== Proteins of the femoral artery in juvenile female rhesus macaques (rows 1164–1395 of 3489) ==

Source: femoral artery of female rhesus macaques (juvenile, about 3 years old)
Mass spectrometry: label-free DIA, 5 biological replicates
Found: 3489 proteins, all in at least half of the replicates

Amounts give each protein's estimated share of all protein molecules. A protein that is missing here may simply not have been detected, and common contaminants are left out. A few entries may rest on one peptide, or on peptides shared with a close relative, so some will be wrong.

RNASE4 Ribonuclease 4  19 ppm
SEPTIN6 Septin  19 ppm
NQO1 NAD(P)H dehydrogenase [quinone] 1  19 ppm
PSME2 Proteasome activator complex subunit 2  19 ppm
ADIC Complement C1q subcomponent subunit A  18 ppm
A0A1D5QBS2  18 ppm
F6QL03  18 ppm
F6V585  18 ppm
A0A1D5QBY3  18 ppm
A0A1D5QKU8  18 ppm
F6R3N5  18 ppm
ISLR Immunoglobulin superfamily containing leucine-rich repeat protein  18 ppm
A0A1D5R8E2  18 ppm
VAPB VAMP associated protein B and C  18 ppm
EGK_04008 CCHC-type domain-containing protein  18 ppm
EIF2S1 Eukaryotic translation initiation factor 2 subunit 1  18 ppm
PGLYRP2 Peptidoglycan recognition protein 2  18 ppm
A0A1D5R6X7  18 ppm
EGK_12173 Dynein light intermediate chain  18 ppm
A0A1D5Q9M8  18 ppm
A0A0H4LFI5 Immunglobulin light chain variable region  18 ppm
DCXR L-xylulose reductase  18 ppm
MTX2 Metaxin-2  18 ppm
EGK_09520 Gamma-soluble NSF attachment protein  18 ppm
A0A1D5Q649  18 ppm
FSCN1 Fascin  18 ppm
F7D0N2  18 ppm
A0A1D5R9I4  18 ppm
TMX4 Thioredoxin related transmembrane protein 4  18 ppm
EGK_04310 Density-regulated protein  18 ppm
RHAG Ammonium transporter Rh type A  18 ppm
AP2B1 AP complex subunit beta  18 ppm
F7G4E9  18 ppm
A0A1D5QGA4  18 ppm
APOBEC2 mRNA(cytosine(6666)) deaminase  18 ppm
CNDP1 Cytosolic non-specific dipeptidase  18 ppm
F6WIP3  18 ppm
ATP5PF ATP synthase peripheral stalk subunit F6, mitochondrial  18 ppm
EGK_17166 Clathrin light chain  18 ppm
A0A1D5RJA5  18 ppm
KIF5B Kinesin-like protein  18 ppm
F6Z6Q9  18 ppm
F6YRM1  18 ppm
F6X9Y3  17 ppm
DNAJA2 DnaJ homolog subfamily A member 2  17 ppm
KIF1B plus-end-directed kinesin ATPase  17 ppm
F7HEQ3  17 ppm
EGK_09938 Endophilin-A2  17 ppm
F7BA16  17 ppm
FASN Fatty acid synthase  17 ppm
PURB Purine rich element binding protein B  17 ppm
LOC706480 Nucleosome assembly protein 1-like 1  17 ppm
TIMM13 Mitochondrial import inner membrane translocase subunit  17 ppm
A0A1D5QCN4  17 ppm
RAB43 Ras-related protein Rab-43  17 ppm
TPPP Tubulin polymerization-promoting protein  17 ppm
SAMHD1 Deoxynucleoside triphosphate triphosphohydrolase SAMHD1  17 ppm
SPR Sepiapterin reductase  17 ppm
RPN2 Dolichyl-diphosphooligosaccharide--protein glycosyltransferase subunit 2  17 ppm
TRIP6 Thyroid hormone receptor interactor 6  17 ppm
A0A1D5RL12  17 ppm
NDUFA5 NADH dehydrogenase [ubiquinone] 1 alpha subcomplex subunit 5  17 ppm
A0A1D5RDB8  17 ppm
F7AX91  17 ppm
A0A1D5Q0S1  17 ppm
EGK_06490 Lymphatic vessel endothelial hyaluronic acid receptor 1  17 ppm
A0A1D5R4P5  17 ppm
DTNA Dystrobrevin  17 ppm
F7F8K7  17 ppm
ALYREF Aly/REF export factor  17 ppm
EGK_11536 ADP-ribosylation factor  17 ppm
PRKCSH Glucosidase 2 subunit beta  17 ppm
A0A1D5RJS4  17 ppm
GBE1 1,4-alpha-glucan-branching enzyme  17 ppm
FHL3 Four and a half LIM domains protein 3  17 ppm
LOC700393 Actin, cytoplasmic 1  17 ppm
C1H1orf198 Chromosome 1 C1orf198 homolog  17 ppm
LIMS2 LIM and senescent cell antigen-like-containing domain protein  17 ppm
GLRX3 Glutaredoxin-3  17 ppm
A0A1D5QAI4  17 ppm
CPXM2 Inactive carboxypeptidase-like protein X2  17 ppm
GNB4 G protein subunit beta 4  17 ppm
NUDT3 Small ribosomal subunit protein eS10  17 ppm
NPM1 Nucleophosmin  17 ppm
A0A1D5RFA2  17 ppm
PON1 Paraoxonase  17 ppm
ACOT4 palmitoyl-CoA hydrolase  17 ppm
CRYL1 L-gulonate 3-dehydrogenase  17 ppm
SDR39U1 Short chain dehydrogenase/reductase family 39U member 1  17 ppm
A0A1D5QG24  17 ppm
F7HLH9  17 ppm
ACOT9 Acyl-CoA thioesterase 9  17 ppm
HNRNPDL Heterogeneous nuclear ribonucleoprotein D-like  16 ppm
EGK_03108 NADH dehydrogenase [ubiquinone] 1 alpha subcomplex subunit 6  16 ppm
HNRNPM Heterogeneous nuclear ribonucleoprotein M  16 ppm
YBX3 Y-box binding protein 3  16 ppm
PPP2R2A Serine/threonine-protein phosphatase 2A 55 kDa regulatory subunit B  16 ppm
F6W0F3 Large ribosomal subunit protein eL34  16 ppm
LOC695267 Supervillin  16 ppm
DARS1 Aspartate--tRNA ligase, cytoplasmic  16 ppm
A0A1D5RAS1  16 ppm
PDAP1 PDGFA associated protein 1  16 ppm
MARC2 Mitochondrial amidoxime reducing component 2  16 ppm
PTGDS Prostaglandin-H2 D-isomerase  16 ppm
EGK_10250 Peptidoglycan recognition protein 2  16 ppm
HNRNPR Heteroous nuclear ribonucleoprotein R  16 ppm
TRIM72 RNA-binding protein FUS  16 ppm
TP53I3 Quinone oxidoreductase PIG3 isoform 1  16 ppm
SUN2 SUN domain-containing protein 2 isoform b  16 ppm
SNRPD3 Small nuclear ribonucleoprotein Sm D3  16 ppm
PGRMC2 Membrane-associated progesterone receptor component 2  16 ppm
A0A1D5QQR2  16 ppm
ISYNA1 Inositol-3-phosphate synthase 1  16 ppm
SPON1 Spondin-1  16 ppm
ATP1A1 Sodium/potassium-transporting ATPase subunit alpha  16 ppm
GSTT1 glutathione transferase  16 ppm
A0A1D5QPG0  16 ppm
EGK_18824 Glutathione reductase  16 ppm
GET1 Guided entry of tail-anchored proteins factor 1  16 ppm
FKBP9 peptidylprolyl isomerase  16 ppm
A0A1D5QNX0 Small ribosomal subunit protein eS17  16 ppm
ABHD14B Putative protein-lysine deacylase ABHD14B  16 ppm
SAA4 Serum amyloid A protein  16 ppm
BAG3 BAG family molecular chaperone regulator 3  16 ppm
TMEM11 Transmembrane protein 11  16 ppm
GPNMB Transmembrane glycoprotein NMB  16 ppm
EGK_02864 Ig-like domain-containing protein  16 ppm
TRAPPC3 Trafficking protein particle complex subunit  16 ppm
A0A0H4LFN4 Immunglobulin light chain variable region  16 ppm
EPHX1 Epoxide hydrolase  16 ppm
F6ZD52  16 ppm
CCDC6 Coiled-coil domain containing 6  16 ppm
LZIC Protein LZIC  16 ppm
PACSIN2 ADP ribosylation factor GTPase activating protein 3  16 ppm
EGK_20384 Peptidyl-prolyl cis-trans isomerase D  16 ppm
PFDN2 Prefoldin subunit 2  16 ppm
HNRNPA0 Heterogeneous nuclear ribonucleoprotein A0  16 ppm
IVD Isovaleryl-CoA dehydrogenase, mitochondrial  16 ppm
A0A1D5QU77  16 ppm
LOC114669852 Reticulocalbin-3  16 ppm
SCP2 Sterol carrier protein 2  16 ppm
EGK_02840 Ig-like domain-containing protein  16 ppm
A0A1D5Q761  16 ppm
ERLIN2 Erlin  16 ppm
NAP1L4 Nucleosome assembly protein 1 like 4  16 ppm
CDV3 Protein CDV3 homolog isoform b  16 ppm
AKR7A2 Aflatoxin B1 aldehyde reductase member 2  15 ppm
DNM1L Dynamin-1-like protein  15 ppm
RAB35 Ras-related protein Rab-35  15 ppm
PSMB2 Proteasome subunit beta  15 ppm
DAP Death-associated protein 1  15 ppm
UFD1 Ubiquitin recognition factor in ER associated degradation 1  15 ppm
LOC722431 Peptidase S1 domain-containing protein  15 ppm
TXNDC5 Thioredoxin domain-containing protein 5  15 ppm
PPCS Phosphopantothenate--cysteine ligase  15 ppm
AKAP12 A-kinase anchoring protein 12  15 ppm
HM13 Histocompatibility minor 13  15 ppm
A0A1D5R5B2  15 ppm
CILP Cartilage intermediate layer protein 1  15 ppm
CFH-L Complement factor H-like protein  15 ppm
KIF26B Kinesin family member 26B  15 ppm
RAB1A small monomeric GTPase  15 ppm
EGK_13111 Adenine phosphoribosyltransferase  15 ppm
A0A1D5QL29  15 ppm
IDH3B Isocitrate dehydrogenase [NAD] subunit, mitochondrial  15 ppm
A0A1D5QJU7  15 ppm
A0A1D5Q2L0  15 ppm
GMPPB Mannose-1-phosphate guanylyltransferase catalytic subunit beta  15 ppm
EGK_17842 Protein unc-45 homolog A  15 ppm
RUVBL2 RuvB-like helicase  15 ppm
H1FX Histone H1x  15 ppm
F6WYP5  15 ppm
A0A1D5QYT2  15 ppm
A0A1D5Q9A9  15 ppm
ALDH7A1 Alpha-aminoadipic semialdehyde dehydrogenase  15 ppm
EGK_01830 Complement factor H  15 ppm
EGK_20242 Hydroxyacyl-CoA dehydrogenase trifunctional multienzyme complex subunit beta  15 ppm
SNX2 Sorting nexin-2  15 ppm
ESAM Endothelial cell-selective adhesion molecule  15 ppm
ELOC Elongin-C  15 ppm
SLC25A12 Calcium-binding mitochondrial carrier protein Aralar1  15 ppm
I2CYY2  15 ppm
LYPLA1 Acyl-protein thioesterase 1  15 ppm
FKBP3 peptidylprolyl isomerase  15 ppm
STX7 Syntaxin-7  15 ppm
A0A1D5R0S2  15 ppm
PCYOX1 Prenylcysteine oxidase 1  15 ppm
A0A1D5QD87  15 ppm
LAP3 Cytosol aminopeptidase  15 ppm
CST3 Cystatin-C  15 ppm
F6RW81  15 ppm
FLOT1 Flotillin  15 ppm
HNRNPH3 Heterogeneous nuclear ribonucleoprotein H3 isoform a  15 ppm
HPRT1 Hypoxanthine phosphoribosyltransferase  14 ppm
RPL9 Large ribosomal subunit protein uL6  14 ppm
TMED4 Transmembrane emp24 domain-containing protein 4  14 ppm
CRK Adapter molecule crk isoform b  14 ppm
PSMF1 Proteasome inhibitor PI31 subunit  14 ppm
LAMTOR3 Ragulator complex protein LAMTOR3  14 ppm
MPZ Myelin protein P0  14 ppm
EGK_03077 E3 ubiquitin-protein ligase RBX1  14 ppm
F6W2W2  14 ppm
TIMP3 Metalloproteinase inhibitor 3  14 ppm
F7GWY2  14 ppm
CA3 Carbonic anhydrase  14 ppm
EGK_18323 Enhancer of rudimentary homolog  14 ppm
A0A1D5R167  14 ppm
PPP1R12C Protein phosphatase 1 regulatory subunit 12C  14 ppm
SGTB Small glutamine-rich tetratricopeptide repeat-containing protein beta  14 ppm
TIMP1 Metalloproteinase inhibitor 1  14 ppm
A0A1D5QEC6  14 ppm
CYFIP1 Cytoplasmic FMR1-interacting protein 1 isoform a  14 ppm
LOC719242 Large ribosomal subunit protein eL20  14 ppm
GET3 Guided entry of tail-anchored proteins factor 3, ATPase  14 ppm
SGCE Epsilon-sarcoglycan  14 ppm
TFAM Transcription factor A, mitochondrial  14 ppm
MCTS1 Malignant T-cell-amplified sequence  14 ppm
RPL5 Large ribosomal subunit protein uL18  14 ppm
SNX5 Sorting nexin 5  14 ppm
LEMD2 LEM domain-containing protein 2  14 ppm
SLC66A3 Solute carrier family 66 member 3  14 ppm
UBE2M NEDD8-conjugating enzyme UBC12  14 ppm
YAP1 Yes1 associated transcriptional regulator  14 ppm
MLEC Malectin  14 ppm
A0A1D5QF56  14 ppm
ARL2 ADP-ribosylation factor-like protein 2  14 ppm
TROVE2 RNA-binding protein RO60  14 ppm
IARS2 Isoleucine--tRNA ligase, mitochondrial  14 ppm
ACADS Short-chain specific acyl-CoA dehydrogenase, mitochondrial  14 ppm
NUDC Nuclear migration protein nudC  14 ppm
EGK_06285 Mitochondrial carrier homolog 2  14 ppm
NMRAL1 NmrA-like family domain-containing protein 1  14 ppm